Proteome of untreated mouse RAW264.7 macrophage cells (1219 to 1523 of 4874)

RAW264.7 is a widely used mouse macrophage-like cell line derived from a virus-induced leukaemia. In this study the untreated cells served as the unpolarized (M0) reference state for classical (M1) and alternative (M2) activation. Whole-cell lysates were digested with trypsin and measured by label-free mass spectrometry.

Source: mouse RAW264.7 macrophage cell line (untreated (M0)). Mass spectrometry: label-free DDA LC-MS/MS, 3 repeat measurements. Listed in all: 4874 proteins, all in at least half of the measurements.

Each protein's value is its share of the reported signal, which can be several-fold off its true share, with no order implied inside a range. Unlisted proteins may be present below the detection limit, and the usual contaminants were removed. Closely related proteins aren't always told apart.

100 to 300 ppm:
gene_name,protein_id,description
Acads,Q07417,"Short-chain specific acyl-CoA dehydrogenase, mitochondrial"
Ap3d1,O54774,AP-3 complex subunit delta-1
Atp6v1h,Q8BVE3,V-type proton ATPase subunit H
B2m,P01887,Beta-2-microglobulin
Ccdc47,Q9D024,PAT complex subunit CCDC47
Cope,O89079,Coatomer subunit epsilon
Copg2,Q9QXK3,Coatomer subunit gamma-2
Eci1,P42125,"Enoyl-CoA delta isomerase 1, mitochondrial"
Gar1,Q9CY66,H/ACA ribonucleoprotein complex subunit 1
Gna13,P27601,Guanine nucleotide-binding protein subunit alpha-13
Jpt2,Q6PGH2,Jupiter microtubule associated homolog 2
Naa50,Q6PGB6,N-alpha-acetyltransferase 50
Ndufa10,Q99LC3,"NADH dehydrogenase [ubiquinone] 1 alpha subcomplex subunit 10, mitochondrial"
Selenof,Q9ERR7,Selenoprotein F
Slc25a1,Q8JZU2,"Tricarboxylate transport protein, mitochondrial"
Sri,Q6P069,Sorcin
Wdr43,Q6ZQL4,WD repeat-containing protein 43
Zw10,O54692,Centromere/kinetochore protein zw10 homolog

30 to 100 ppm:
gene,accession,description
Abcd1,P48410,ATP-binding cassette sub-family D member 1
Abi1,Q8CBW3,Abl interactor 1
Abr,Q5SSL4,Active breakpoint cluster region-related protein
Acaa2,Q8BWT1,"3-ketoacyl-CoA thiolase, mitochondrial"
Acadvl,P50544,"Very long-chain specific acyl-CoA dehydrogenase, mitochondrial"
Acap2,Q6ZQK5,"Arf-GAP with coiled-coil, ANK repeat and PH domain-containing protein 2"
Actl6a,Q9Z2N8,Actin-like protein 6A
Adar,Q99MU3,Double-stranded RNA-specific adenosine deaminase
Adk,P55264,Adenosine kinase
Adpgk,Q8VDL4,ADP-dependent glucokinase
Adss1,P28650,Adenylosuccinate synthetase isozyme 1
Afg3l2,Q8JZQ2,Mitochondrial inner membrane m-AAA protease component AFG3L2
Ago2,Q8CJG0,Protein argonaute-2
Aimp2,Q8R010,Aminoacyl tRNA synthase complex-interacting multifunctional protein 2
Alad,P10518,Delta-aminolevulinic acid dehydratase
Alcam,Q61490,CD166 antigen
Alox5ap,P30355,Arachidonate 5-lipoxygenase-activating protein
Ankrd17,Q99NH0,Ankyrin repeat domain-containing protein 17
Anxa11,P97384,Annexin A11
Ap2a2,P17427,AP-2 complex subunit alpha-2
Apeh,Q8R146,Acylamino-acid-releasing enzyme
Arap1,Q4LDD4,"Arf-GAP with Rho-GAP domain, ANK repeat and PH domain-containing protein 1"
Arf4,P61750,ADP-ribosylation factor 4
Arf6,P62331,ADP-ribosylation factor 6
Arfgap3,Q9D8S3,ADP-ribosylation factor GTPase-activating protein 3
Arhgef6,Q8K4I3,Rho guanine nucleotide exchange factor 6
Atp5f1e,P56382,"ATP synthase F(1) complex subunit epsilon, mitochondrial"
Atp5mg,Q9CPQ8,"ATP synthase F(0) complex subunit g, mitochondrial"
Atp6v1f,Q9D1K2,V-type proton ATPase subunit F
Bag2,Q91YN9,BAG family molecular chaperone regulator 2
Bcas2,Q9D287,Pre-mRNA-splicing factor SPF27
Bola1,Q9D8S9,BolA-like protein 1
Bpnt2,Q80V26,"Golgi-resident adenosine 3',5'-bisphosphate 3'-phosphatase"
Btk,P35991,Tyrosine-protein kinase BTK
Cadm1,Q8R5M8,Cell adhesion molecule 1
Capns1,O88456,Calpain small subunit 1
Casp1,P29452,Caspase-1
Cast,P51125,Calpastatin
Cbl,P22682,E3 ubiquitin-protein ligase CBL
Cbr1,P48758,Carbonyl reductase [NADPH] 1
Cbx1,P83917,Chromobox protein homolog 1
Cbx5,Q61686,Chromobox protein homolog 5
Ccar1,Q8CH18,Cell division cycle and apoptosis regulator protein 1
Ccar2,Q8VDP4,Cell cycle and apoptosis regulator protein 2
Ccdc22,Q9JIG7,Coiled-coil domain-containing protein 22
Cd44,P15379,CD44 antigen
Cebpz,P53569,CCAAT/enhancer-binding protein zeta
Celf2,Q9Z0H4,CUGBP Elav-like family member 2
Cherp,Q8CGZ0,Calcium homeostasis endoplasmic reticulum protein
Chlsn,Q9CXL3,Cholesin
Chmp4b,Q9D8B3,Charged multivesicular body protein 4b
Ciapin1,Q8WTY4,Anamorsin
Ckap5,A2AGT5,Cytoskeleton-associated protein 5
Clec12a,Q504P2,C-type lectin domain family 12 member A
Clint1,Q99KN9,Clathrin interactor 1
Cltb,Q6IRU5,Clathrin light chain B
Comt,O88587,Catechol O-methyltransferase
Cops5,O35864,COP9 signalosome complex subunit 5
Copz1,P61924,Coatomer subunit zeta-1
Cpsf6,Q6NVF9,Cleavage and polyadenylation specificity factor subunit 6
Creld2,Q9CYA0,Protein disulfide isomerase Creld2
Crkl,P47941,Crk-like protein
Csnk2b,P67871,Casein kinase II subunit beta
Ctsc,P97821,Dipeptidyl peptidase 1
Cul1,Q9WTX6,Cullin-1
Cyb5r1,Q9DB73,NADH-cytochrome b5 reductase 1
Cyth4,Q80YW0,Cytohesin-4
Dab2,P98078,Disabled homolog 2
Dars2,Q8BIP0,"Aspartate--tRNA ligase, mitochondrial"
Ddt,O35215,D-dopachrome decarboxylase
Ddx27,Q921N6,Probable ATP-dependent RNA helicase DDX27
Dis3,Q9CSH3,Exosome complex exonuclease RRP44
Dnaja1,P63037,DnaJ homolog subfamily A member 1
Dnajc2,P54103,DnaJ homolog subfamily C member 2
Dnajc7,Q9QYI3,DnaJ homolog subfamily C member 7
Drg1,P32233,Developmentally-regulated GTP-binding protein 1
Dusp3,Q9D7X3,Dual specificity protein phosphatase 3
Dynll1,P63168,"Dynein light chain 1, cytoplasmic"
Eef1a2,P62631,Elongation factor 1-alpha 2
Eef1e1,Q9D1M4,Eukaryotic translation elongation factor 1 epsilon-1
Efl1,Q8C0D5,Elongation factor-like GTPase 1
Elp2,Q91WG4,Elongator complex protein 2
Emd,O08579,Emerin
Epb41l2,O70318,Band 4.1-like protein 2
Erlin2,Q8BFZ9,Erlin-2
Exosc7,Q9D0M0,Exosome complex exonuclease RRP42
Fabp5,Q05816,Fatty acid-binding protein 5
Fam98b,Q80VD1,Protein FAM98B
Fkbp2,P45878,Peptidyl-prolyl cis-trans isomerase FKBP2
Fkbp5,Q64378,Peptidyl-prolyl cis-trans isomerase FKBP5
Fnbp1,Q80TY0,Formin-binding protein 1
Fxr1,Q61584,RNA-binding protein FXR1
Galk1,Q9R0N0,Galactokinase
Gatad2b,Q8VHR5,Transcriptional repressor p66-beta
Gatm,Q9D964,"Glycine amidinotransferase, mitochondrial"
Gclc,P97494,Glutamate--cysteine ligase catalytic subunit
Gda,Q9R111,Guanine deaminase
Gfpt1,P47856,Glutamine--fructose-6-phosphate aminotransferase [isomerizing] 1
Gfus,P23591,GDP-L-fucose synthase
Glrx,Q9QUH0,Glutaredoxin-1
Gmfb,Q9CQI3,Glia maturation factor beta
Gnl2,Q99LH1,Nucleolar GTP-binding protein 2
Gpd1l,Q3ULJ0,Glycerol-3-phosphate dehydrogenase 1-like protein
Gpd2,Q64521,"Glycerol-3-phosphate dehydrogenase, mitochondrial"
Gps1,Q99LD4,COP9 signalosome complex subunit 1
Gpx4,O70325,Phospholipid hydroperoxide glutathione peroxidase GPX4
H2-L,P01897,"H-2 class I histocompatibility antigen, L-D alpha chain"
Hat1,Q8BY71,Histone acetyltransferase type B catalytic subunit
Hmbs,P22907,Porphobilinogen deaminase
Hmga2,P52927,High mobility group protein HMGI-C
Hmox2,O70252,Heme oxygenase 2
Hnrnph2,P70333,Heterogeneous nuclear ribonucleoprotein H2
Hspa14,Q99M31,Heat shock 70 kDa protein 14
Hspbp1,Q99P31,Hsp70-binding protein 1
Iars2,Q8BIJ6,"Isoleucine--tRNA ligase, mitochondrial"
Ifi44l,Q9BDB7,Interferon-induced protein 44-like
Ifitm3,Q9CQW9,Interferon-induced transmembrane protein 3
Inppl1,Q6P549,"Phosphatidylinositol 3,4,5-trisphosphate 5-phosphatase 2"
Ipo9,Q91YE6,Importin-9
Itgb1,P09055,Integrin beta-1
Itpa,Q9D892,Inosine triphosphate pyrophosphatase
Itsn2,Q9Z0R6,Intersectin-2
Jpt1,P97825,Jupiter microtubule associated homolog 1
Kcnab2,P62482,Voltage-gated potassium channel subunit beta-2
Klc1,O88447,Kinesin light chain 1
Kpna3,O35344,Importin subunit alpha-4
Larp7,Q05CL8,La-related protein 7
Letm1,Q9Z2I0,Mitochondrial proton/calcium exchanger protein
Lgals3bp,Q07797,Galectin-3-binding protein
Lrpap1,P55302,Alpha-2-macroglobulin receptor-associated protein
Lrrc47,Q505F5,Leucine-rich repeat-containing protein 47
Lrrfip1,Q3UZ39,Leucine-rich repeat flightless-interacting protein 1
Map2k3,O09110,Dual specificity mitogen-activated protein kinase kinase 3
Mesd,Q9ERE7,LRP chaperone MESD
Metap1,Q8BP48,Methionine aminopeptidase 1
Mlec,Q6ZQI3,Malectin
Mmut,P16332,"Methylmalonyl-CoA mutase, mitochondrial"
Mndal,D0QMC3,Myeloid cell nuclear differentiation antigen-like protein
Mob1b,Q8BPB0,MOB kinase activator 1B
Morc3,F7BJB9,MORC family CW-type zinc finger protein 3
Mpp1,P70290,55 kDa erythrocyte membrane protein
Mrpl12,Q9DB15,Large ribosomal subunit protein bL12m
Mtatp8,P03930,ATP synthase F(0) complex subunit 8
Mtch2,Q791V5,Mitochondrial carrier homolog 2
Mthfd2,P18155,"Bifunctional methylenetetrahydrofolate dehydrogenase/cyclohydrolase, mitochondrial"
Myef2,Q8C854,Myelin expression factor 2
Myg1,Q9JK81,MYG1 exonuclease
Myo18a,Q9JMH9,Unconventional myosin-XVIIIa
Myo5a,Q99104,Unconventional myosin-Va
Nagk,Q9QZ08,N-acetyl-D-glucosamine kinase
Nceh1,Q8BLF1,Neutral cholesterol ester hydrolase 1
Ndufa12,Q7TMF3,NADH dehydrogenase [ubiquinone] 1 alpha subcomplex subunit 12
Ndufa8,Q9DCJ5,NADH dehydrogenase [ubiquinone] 1 alpha subcomplex subunit 8
Ndufs3,Q9DCT2,"NADH dehydrogenase [ubiquinone] iron-sulfur protein 3, mitochondrial"
Nedd8,P29595,Ubiquitin-like protein NEDD8
Nit2,Q9JHW2,Omega-amidase NIT2
Nln,Q91YP2,"Neurolysin, mitochondrial"
Nol10,Q5RJG1,Nucleolar protein 10
Nop14,Q8R3N1,Nucleolar protein 14
Nop16,Q9CPT5,Nucleolar protein 16
Nos2,P29477,"Nitric oxide synthase, inducible"
Nptn,P97300,Neuroplastin
Nrp2,O35375,Neuropilin-2
Nudcd2,Q9CQ48,NudC domain-containing protein 2
Nudt21,Q9CQF3,Cleavage and polyadenylation specificity factor subunit 5
Nup98,Q6PFD9,Nuclear pore complex protein Nup98-Nup96
Nxf1,Q99JX7,Nuclear RNA export factor 1
Oasl1,Q8VI94,2'-5'-oligoadenylate synthase-like protein 1
Pabpn1,Q8CCS6,Polyadenylate-binding protein 2
Pacsin2,Q9WVE8,Protein kinase C and casein kinase substrate in neurons protein 2
Pcnp,Q6P8I4,PEST proteolytic signal-containing nuclear protein
Pdlim5,Q8CI51,PDZ and LIM domain protein 5
Pds5b,Q4VA53,Sister chromatid cohesion protein PDS5 homolog B
Pdxdc1,Q99K01,Pyridoxal-dependent decarboxylase domain-containing protein 1
Pdxk,Q8K183,Pyridoxal kinase
Pelp1,Q9DBD5,"Proline-, glutamic acid- and leucine-rich protein 1"
Pepd,Q11136,Xaa-Pro dipeptidase
Pfdn2,O70591,Prefoldin subunit 2
Pitpnb,P53811,Phosphatidylinositol transfer protein beta isoform
Pkn1,P70268,Serine/threonine-protein kinase N1
Plod1,Q9R0E2,"Procollagen-lysine,2-oxoglutarate 5-dioxygenase 1"
Plpbp,Q9Z2Y8,Pyridoxal phosphate homeostasis protein
Pmpca,Q9DC61,Mitochondrial-processing peptidase subunit alpha
Pold1,P52431,DNA polymerase delta catalytic subunit
Pon3,Q62087,Serum paraoxonase/lactonase 3
Ppp1r18,Q8BQ30,Phostensin
Ppt1,O88531,Palmitoyl-protein thioesterase 1
Prkaca,P05132,cAMP-dependent protein kinase catalytic subunit alpha
Prpf31,Q8CCF0,U4/U6 small nuclear ribonucleoprotein Prp31
Prpf4,Q9DAW6,U4/U6 small nuclear ribonucleoprotein Prp4
Prpf40a,Q9R1C7,Pre-mRNA-processing factor 40 homolog A
Psmd4,O35226,26S proteasome non-ATPase regulatory subunit 4
Psmd5,Q8BJY1,26S proteasome non-ATPase regulatory subunit 5
Ptk2b,Q9QVP9,Protein-tyrosine kinase 2-beta
Ptms,Q9D0J8,Parathymosin
Ptpn11,P35235,Tyrosine-protein phosphatase non-receptor type 11
Ptpn12,P35831,Tyrosine-protein phosphatase non-receptor type 12
Ptpn9,O35239,Tyrosine-protein phosphatase non-receptor type 9
Pura,P42669,Transcriptional activator protein Pur-alpha
Purb,O35295,Transcriptional regulator protein Pur-beta
Pygb,Q8CI94,"Glycogen phosphorylase, brain form"
Rab18,P35293,Ras-related protein Rab-18
Rab31,Q921E2,Ras-related protein Rab-31
Rab32,Q9CZE3,Ras-related protein Rab-32
Rab3gap2,Q8BMG7,Rab3 GTPase-activating protein non-catalytic subunit
Rab8b,P61028,Ras-related protein Rab-8B
Raet1a,O08602,Retinoic acid early-inducible protein 1-alpha
Ralb,Q9JIW9,Ras-related protein Ral-B
Raver1,Q9CW46,Ribonucleoprotein PTB-binding 1
Rbm8a,Q9CWZ3,RNA-binding protein 8A
Renbp,P82343,N-acylglucosamine 2-epimerase
Rfc2,Q9WUK4,Replication factor C subunit 2
Rfc3,Q8R323,Replication factor C subunit 3
Rnps1,Q99M28,RNA-binding protein with serine-rich domain 1
Rpa3,Q9CQ71,Replication protein A 14 kDa subunit
Rraga,Q80X95,Ras-related GTP-binding protein A
Rrm1,P07742,Ribonucleoside-diphosphate reductase large subunit
Rrp9,Q91WM3,U3 small nucleolar RNA-interacting protein 2
Rtn3,Q9ES97,Reticulon-3
S100a13,P97352,Protein S100-A13
Safb,D3YXK2,Scaffold attachment factor B1
Safb2,Q80YR5,Scaffold attachment factor B2
Samm50,Q8BGH2,Sorting and assembly machinery component 50 homolog
Sap18,O55128,Histone deacetylase complex subunit SAP18
Scamp3,O35609,Secretory carrier-associated membrane protein 3
Scfd1,Q8BRF7,Sec1 family domain-containing protein 1
Sdhc,Q9CZB0,"Succinate dehydrogenase cytochrome b560 subunit, mitochondrial"
Sec13,Q9D1M0,Protein SEC13 homolog
Sec62,Q8BU14,Translocation protein SEC62
Sh3bp1,P55194,SH3 domain-binding protein 1
Sirpa,P97797,Tyrosine-protein phosphatase non-receptor type substrate 1
Skp1,Q9WTX5,S-phase kinase-associated protein 1
Slc25a24,Q8BMD8,Mitochondrial adenyl nucleotide antiporter SLC25A24
Slc6a6,O35316,Sodium- and chloride-dependent taurine transporter
Slco4a1,Q8K078,Solute carrier organic anion transporter family member 4A1
Smu1,Q3UKJ7,WD40 repeat-containing protein SMU1
Snrnp40,Q6PE01,U5 small nuclear ribonucleoprotein 40 kDa protein
Snrpc,Q62241,U1 small nuclear ribonucleoprotein C
Snrpe,P62305,Small nuclear ribonucleoprotein E
Snrpf,P62307,Small nuclear ribonucleoprotein F
Snw1,Q9CSN1,SNW domain-containing protein 1
Snx6,Q6P8X1,Sorting nexin-6
Sptbn1,Q62261,"Spectrin beta chain, non-erythrocytic 1"
Srrm1,Q52KI8,Serine/arginine repetitive matrix protein 1
Srsf9,Q9D0B0,Serine/arginine-rich splicing factor 9
Ssr1,Q9CY50,Translocon-associated protein subunit alpha
Stap1,Q9JM90,Signal-transducing adaptor protein 1
Stat3,P42227,Signal transducer and activator of transcription 3
Stoml2,Q99JB2,"Stomatin-like protein 2, mitochondrial"
Stub1,Q9WUD1,E3 ubiquitin-protein ligase CHIP
Stx7,O70439,Syntaxin-7
Stxbp1,O08599,Syntaxin-binding protein 1
Stxbp2,Q64324,Syntaxin-binding protein 2
Supt5h,O55201,Transcription elongation factor SPT5
Tapbp,Q9R233,Tapasin
Tes,P47226,Testin
Thumpd1,Q99J36,THUMP domain-containing protein 1
Timm44,O35857,Mitochondrial import inner membrane translocase subunit TIM44
Tm9sf2,P58021,Transmembrane 9 superfamily member 2
Tmed5,Q9CXE7,Transmembrane emp24 domain-containing protein 5
Tmed9,Q99KF1,Transmembrane emp24 domain-containing protein 9
Tmem43,Q9DBS1,Transmembrane protein 43
Tns3,Q5SSZ5,Tensin-3
Tomm34,Q9CYG7,Mitochondrial import receptor subunit TOM34
Trnt1,Q8K1J6,"CCA tRNA nucleotidyltransferase 1, mitochondrial"
Trpv2,Q9WTR1,Transient receptor potential cation channel subfamily V member 2
Ttll12,Q3UDE2,Tubulin--tyrosine ligase-like protein 12
Twf1,Q91YR1,Twinfilin-1
Twf2,Q9Z0P5,Twinfilin-2
U2surp,Q6NV83,U2 snRNP-associated SURP motif-containing protein
Ube2d3,P61079,Ubiquitin-conjugating enzyme E2 D3
Ube4b,Q9ES00,Ubiquitin conjugation factor E4 B
Ubxn1,Q922Y1,UBX domain-containing protein 1
Ufl1,Q8CCJ3,E3 UFM1-protein ligase 1
Ugp2,Q91ZJ5,UTP--glucose-1-phosphate uridylyltransferase
Uqcrb,Q9D855,Cytochrome b-c1 complex subunit 7
Uqcrh,P99028,"Cytochrome b-c1 complex subunit 6, mitochondrial"
Vamp8,O70404,Vesicle-associated membrane protein 8
Vps35l,Q8BWQ6,VPS35 endosomal protein-sorting factor-like
Vrk1,Q80X41,Serine/threonine-protein kinase VRK1
Wdr82,Q8BFQ4,WD repeat-containing protein 82
Wipf1,Q8K1I7,WAS/WASL-interacting protein family member 1
Wnk1,P83741,Serine/threonine-protein kinase WNK1
Xdh,Q00519,Xanthine dehydrogenase/oxidase
Ybx3,Q9JKB3,Y-box-binding protein 3
Ythdf2,Q91YT7,YTH domain-containing family protein 2
Zmpste24,Q80W54,CAAX prenyl protease 1 homolog